## Chlorocebus sabaeus ANXA4, Annexin

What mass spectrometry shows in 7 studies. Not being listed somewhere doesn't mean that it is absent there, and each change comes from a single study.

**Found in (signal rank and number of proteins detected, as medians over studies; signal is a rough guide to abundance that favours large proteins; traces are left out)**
  Vero E6 cells	rank 84 of 5100 (2 studies, 70 to 99)
  Vero E6 cells (Chlorocebus sabaeus with Severe acute respiratory syndrome coronavirus 2)	rank 88 of 2900 (6 studies, 41 to 230)
  COS-7 cells	rank 440 of 7900 (1 study)